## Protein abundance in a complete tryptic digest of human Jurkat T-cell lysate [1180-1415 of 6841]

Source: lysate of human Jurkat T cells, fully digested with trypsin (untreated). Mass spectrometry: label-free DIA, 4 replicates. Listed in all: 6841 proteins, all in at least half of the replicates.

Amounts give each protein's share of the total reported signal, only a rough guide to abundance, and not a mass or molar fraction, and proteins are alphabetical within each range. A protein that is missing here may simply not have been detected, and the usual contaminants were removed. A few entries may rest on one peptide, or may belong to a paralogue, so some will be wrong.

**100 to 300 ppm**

| Gene | Description |
| --- | --- |
| ABHD10 | Palmitoyl-protein thioesterase ABHD10, mitochondrial |
| ACADVL | Very long-chain specific acyl-CoA dehydrogenase, mitochondrial |
| ACSF3 | Malonate--CoA ligase ACSF3, mitochondrial |
| ACYP1 | Acylphosphatase-1 |
| ADAR | Double-stranded RNA-specific adenosine deaminase |
| ADPRS | ADP-ribosylhydrolase ARH3 |
| AP1B1 | AP-1 complex subunit beta-1 |
| APIP | Methylthioribulose-1-phosphate dehydratase |
| CDK5 | Cyclin-dependent kinase 5 |
| COPE | Coatomer subunit epsilon |
| COPG2 | Coatomer subunit gamma-2 |
| COPS7B | COP9 signalosome complex subunit 7b |
| DDI2 | Protein DDI1 homolog 2 |
| DDX42 | ATP-dependent RNA helicase DDX42 |
| DKC1 | H/ACA ribonucleoprotein complex subunit DKC1 |
| DRG2 | Developmentally-regulated GTP-binding protein 2 |
| DYNLRB1 | Dynein light chain roadblock-type 1 |
| ECHDC1 | Ethylmalonyl-CoA decarboxylase |
| EIF5B | Eukaryotic translation initiation factor 5B |
| ERI3 | ERI1 exoribonuclease 3 |
| ETHE1 | Persulfide dioxygenase ETHE1, mitochondrial |
| FAHD2A | Oxaloacetate tautomerase FAHD2A, mitochondrial |
| FBXO4 | F-box only protein 4 |
| FLII | Protein flightless-1 homolog |
| FYB1 | FYN-binding protein 1 |
| GCLC | Glutamate--cysteine ligase catalytic subunit |
| GET4 | Golgi to ER traffic protein 4 homolog |
| GGCT | Gamma-glutamylcyclotransferase |
| GIT2 | ARF GTPase-activating protein GIT2 |
| GMDS | GDP-mannose 4,6 dehydratase |
| GNB2 | Guanine nucleotide-binding protein G(I)/G(S)/G(T) subunit beta-2 |
| HADHA | Trifunctional enzyme subunit alpha, mitochondrial |
| HSPA14 | Heat shock 70 kDa protein 14 |
| IDH3B | Isocitrate dehydrogenase [NAD] subunit beta, mitochondrial |
| IDI1 | Isopentenyl-diphosphate Delta-isomerase 1 |
| IPO9 | Importin-9 |
| ITPA | Inosine triphosphate pyrophosphatase |
| IWS1 | Protein IWS1 homolog |
| KDM1A | Lysine-specific histone demethylase 1A |
| KLC2 | Kinesin light chain 2 |
| LAGE3 | EKC/KEOPS complex subunit LAGE3 |
| LAMP2 | Lysosome-associated membrane glycoprotein 2 |
| LRRC27 | Leucine-rich repeat-containing protein 27 |
| LSM12 | Protein LSM12 |
| MYBBP1A | Myb-binding protein 1A |
| NAE1 | NEDD8-activating enzyme E1 regulatory subunit |
| NEK9 | Serine/threonine-protein kinase Nek9 |
| NFKB1 | Nuclear factor NF-kappa-B p105 subunit |
| NIPSNAP1 | Protein NipSnap homolog 1 |
| NMT1 | Glycylpeptide N-tetradecanoyltransferase 1 |
| NOP16 | Nucleolar protein 16 |
| NRAS | GTPase NRas |
| NUDT11 | Diphosphoinositol polyphosphate phosphohydrolase 3-beta |
| OGFR | Opioid growth factor receptor |
| PCID2 | PCI domain-containing protein 2 |
| POLD1 | DNA polymerase delta catalytic subunit |
| POMP | Proteasome maturation protein |
| PPP2R1B | Serine/threonine-protein phosphatase 2A 65 kDa regulatory subunit A beta isoform |
| PPP3CC | Serine/threonine-protein phosphatase 2B catalytic subunit gamma isoform |
| PRKACB | cAMP-dependent protein kinase catalytic subunit beta |
| PRPF3 | U4/U6 small nuclear ribonucleoprotein Prp3 |
| PRPSAP1 | Phosphoribosyl pyrophosphate synthase-associated protein 1 |
| PTER | N-acetyltaurine hydrolase |
| PYGL | Glycogen phosphorylase, liver form |
| RAB10 | Ras-related protein Rab-10 |
| RAC2 | Ras-related C3 botulinum toxin substrate 2 |
| RHOG | Rho-related GTP-binding protein RhoG |
| RRM1 | Ribonucleoside-diphosphate reductase large subunit |
| SAP30BP | SAP30-binding protein |
| SEC16A | Protein transport protein Sec16A |
| SEC23B | Protein transport protein Sec23B |
| SEC24A | Protein transport protein Sec24A |
| SEC31A | Protein transport protein Sec31A |
| SERPINB8 | Serpin B8 |
| SF3B5 | Splicing factor 3B subunit 5 |
| SMAP | Small acidic protein |
| SMC3 | Structural maintenance of chromosomes protein 3 |
| SNX6 | Sorting nexin-6 |
| SRC | Proto-oncogene tyrosine-protein kinase Src |
| STK26 | Serine/threonine-protein kinase 26 |
| SUCLA2 | Succinate--CoA ligase [ADP-forming] subunit beta, mitochondrial |
| THOC3 | THO complex subunit 3 |
| THOC6 | THO complex subunit 6 |
| TMED10 | Transmembrane emp24 domain-containing protein 10 |
| TMOD3 | Tropomodulin-3 |
| TNPO3 | Transportin-3 |
| TRUB1 | Pseudouridylate synthase TRUB1 |
| UBE3A | Ubiquitin-protein ligase E3A |
| UBXN1 | UBX domain-containing protein 1 |
| UGGT1 | UDP-glucose:glycoprotein glucosyltransferase 1 |
| USP39 | Ubiquitin carboxyl-terminal hydrolase 39 |
| VAV1 | Proto-oncogene vav |
| VPS26B | Vacuolar protein sorting-associated protein 26B |
| VPS51 | Vacuolar protein sorting-associated protein 51 homolog |
| WASF2 | Actin-binding protein WASF2 |
| WBP11 | WW domain-binding protein 11 |
| WDR12 | Ribosome biogenesis protein WDR12 |
| ZAP70 | Tyrosine-protein kinase ZAP-70 |
| ZC3HAV1 | Zinc finger CCCH-type antiviral protein 1 |

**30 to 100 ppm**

| Symbol | Protein |
| --- | --- |
| AGL | Glycogen debranching enzyme |
| ANXA3 | Annexin A3 |
| ATG3 | Ubiquitin-like-conjugating enzyme ATG3 |
| C11orf54 | Ester hydrolase C11orf54 |
| CAB39 | Calcium-binding protein 39 |
| CANX | Calnexin |
| CBL | E3 ubiquitin-protein ligase CBL |
| CD81 | CD81 antigen |
| CIAPIN1 | Anamorsin |
| CNPY2 | Protein canopy homolog 2 |
| CPSF7 | Cleavage and polyadenylation specificity factor subunit 7 |
| CTPS2 | CTP synthase 2 |
| CZIB | CXXC motif containing zinc binding protein |
| DBR1 | Lariat debranching enzyme |
| DLAT | Dihydrolipoyllysine-residue acetyltransferase component of pyruvate dehydrogenase complex, mitochondrial |
| DNAJC2 | DnaJ homolog subfamily C member 2 |
| DUS3L | tRNA-dihydrouridine(47) synthase [NAD(P)(+)]-like |
| ECHS1 | Enoyl-CoA hydratase, mitochondrial |
| EEA1 | Early endosome antigen 1 |
| EHD4 | EH domain-containing protein 4 |
| EIF1B | Eukaryotic translation initiation factor 1b |
| ELP3 | Elongator complex protein 3 |
| ESYT2 | Extended synaptotagmin-2 |
| EXOSC3 | Exosome complex component RRP40 |
| EXOSC8 | Exosome complex component RRP43 |
| FMNL1 | Formin-like protein 1 |
| FRG1 | Protein FRG1 |
| FXR2 | RNA-binding protein FXR2 |
| GABPA | GA-binding protein alpha chain |
| GIT1 | ARF GTPase-activating protein GIT1 |
| GLUL | Glutamine synthetase |
| GMPPB | Mannose-1-phosphate guanylyltransferase catalytic subunit beta |
| GMPR2 | GMP reductase 2 |
| GNAQ | Guanine nucleotide-binding protein G(q) subunit alpha |
| GOLPH3 | Golgi phosphoprotein 3 |
| GPHN | Gephyrin |
| GSDMD | Gasdermin-D |
| GTF2I | General transcription factor II-I |
| GYG1 | Glycogenin-1 |
| HARS2 | Histidine--tRNA ligase, mitochondrial |
| HDDC2 | 5'-deoxynucleotidase HDDC2 |
| HDHD2 | Haloacid dehalogenase-like hydrolase domain-containing protein 2 |
| HDHD5 | Haloacid dehalogenase-like hydrolase domain-containing 5 |
| HNRNPUL2 | Heterogeneous nuclear ribonucleoprotein U-like protein 2 |
| IAH1 | Isoamyl acetate-hydrolyzing esterase 1 homolog |
| ICAM2 | Intercellular adhesion molecule 2 |
| ICAM3 | Intercellular adhesion molecule 3 |
| IDE | Insulin-degrading enzyme |
| IPO7 | Importin-7 |
| IQGAP2 | Ras GTPase-activating-like protein IQGAP2 |
| KIF2A | Kinesin-like protein KIF2A |
| KNTC1 | Kinetochore-associated protein 1 |
| LCMT1 | Leucine carboxyl methyltransferase 1 |
| LCP2 | Lymphocyte cytosolic protein 2 |
| LGALS9 | Galectin-9 |
| LMNB1 | Lamin-B1 |
| LRRFIP1 | Leucine-rich repeat flightless-interacting protein 1 |
| LYAR | Cell growth-regulating nucleolar protein |
| MACROD1 | ADP-ribose glycohydrolase MACROD1 |
| MACROH2A1 | Core histone macro-H2A.1 |
| MAD2L1 | Mitotic spindle assembly checkpoint protein MAD2A |
| MAPK1 | Mitogen-activated protein kinase 1 |
| MAPRE2 | Microtubule-associated protein RP/EB family member 2 |
| MAPRE3 | Microtubule-associated protein RP/EB family member 3 |
| MSI2 | RNA-binding protein Musashi homolog 2 |
| MTA2 | Metastasis-associated protein MTA2 |
| MYDGF | Myeloid-derived growth factor |
| NCAPG | Condensin complex subunit 3 |
| NECAP2 | Adaptin ear-binding coat-associated protein 2 |
| NELFA | Negative elongation factor A |
| NELFCD | Negative elongation factor C/D |
| NOP2 | 28S rRNA (cytosine(4447)-C(5))-methyltransferase |
| NOP56 | Nucleolar protein 56 |
| NPM3 | Nucleoplasmin-3 |
| OSGEP | tRNA N6-adenosine threonylcarbamoyltransferase |
| OSTF1 | Osteoclast-stimulating factor 1 |
| PACSIN2 | Protein kinase C and casein kinase substrate in neurons protein 2 |
| PBRM1 | Protein polybromo-1 |
| PDCD6 | Programmed cell death protein 6 |
| PEF1 | Peflin |
| PHB1 | Prohibitin 1 |
| PLCB3 | 1-phosphatidylinositol 4,5-bisphosphate phosphodiesterase beta-3 |
| PLRG1 | Pleiotropic regulator 1 |
| PNPO | Pyridoxine-5'-phosphate oxidase |
| POLR2E | DNA-directed RNA polymerases I, II, and III subunit RPABC1 |
| PPP1R14B | Protein phosphatase 1 regulatory subunit 14B |
| PPP1R8 | Nuclear inhibitor of protein phosphatase 1 |
| PPP2R5C | Serine/threonine-protein phosphatase 2A 56 kDa regulatory subunit gamma isoform |
| PPP4R3A | Serine/threonine-protein phosphatase 4 regulatory subunit 3A |
| PPP6R3 | Serine/threonine-protein phosphatase 6 regulatory subunit 3 |
| PRCP | Lysosomal Pro-X carboxypeptidase |
| PXK | PX domain-containing protein kinase-like protein |
| RAB11FIP1 | Rab11 family-interacting protein 1 |
| RAB21 | Ras-related protein Rab-21 |
| RABL6 | Rab-like protein 6 |
| RAD50 | DNA repair protein RAD50 |
| RALY | RNA-binding protein Raly |
| RBM42 | RNA-binding protein 42 |
| RELA | Transcription factor p65 |
| RRP12 | RRP12-like protein |
| RTCA | RNA 3'-terminal phosphate cyclase |
| SAAL1 | Protein SAAL1 |
| SAR1B | Small COPII coat GTPase SAR1B |
| SCAF4 | SR-related and CTD-associated factor 4 |
| SCP2 | Sterol carrier protein 2 |
| SEC13 | Protein SEC13 homolog |
| SMAD2 | Mothers against decapentaplegic homolog 2 |
| SMARCA4 | SWI/SNF-related matrix-associated actin-dependent regulator of chromatin subfamily A member 4 |
| SMARCB1 | SWI/SNF-related matrix-associated actin-dependent regulator of chromatin subfamily B member 1 |
| SNX5 | Sorting nexin-5 |
| SRRM2 | Serine/arginine repetitive matrix protein 2 |
| SUCLG1 | Succinate--CoA ligase [ADP/GDP-forming] subunit alpha, mitochondrial |
| SUPT4H1 | Transcription elongation factor SPT4 |
| SUPT5H | Transcription elongation factor SPT5 |
| TATDN1 | Deoxyribonuclease TATDN1 |
| TBC1D15 | TBC1 domain family member 15 |
| TCF20 | Transcription factor 20 |
| TERF2IP | Telomeric repeat-binding factor 2-interacting protein 1 |
| TIA1 | Cytotoxic granule associated RNA binding protein TIA1 |
| TOP2A | DNA topoisomerase 2-alpha |
| TRAP1 | Heat shock protein 75 kDa, mitochondrial |
| TUBB4A | Tubulin beta-4A chain |
| UBA3 | NEDD8-activating enzyme E1 catalytic subunit |
| UBA5 | Ubiquitin-like modifier-activating enzyme 5 |
| UBE2R2 | Ubiquitin-conjugating enzyme E2 R2 |
| UBL4A | Ubiquitin-like protein 4A |
| UBXN7 | UBX domain-containing protein 7 |
| UGP2 | UTP--glucose-1-phosphate uridylyltransferase |
| USP47 | Ubiquitin carboxyl-terminal hydrolase 47 |
| VPS26A | Vacuolar protein sorting-associated protein 26A |
| WDHD1 | WD repeat and HMG-box DNA-binding protein 1 |
| WDR5 | WD repeat-containing protein 5 |
| ZC3H15 | Zinc finger CCCH domain-containing protein 15 |
| ZC3HAV1L | Zinc finger CCCH-type antiviral protein 1-like |
| ZEB1 | Zinc finger E-box-binding homeobox 1 |
| ZRANB2 | Zinc finger Ran-binding domain-containing protein 2 |
| ZZEF1 | Zinc finger ZZ-type and EF-hand domain-containing protein 1 |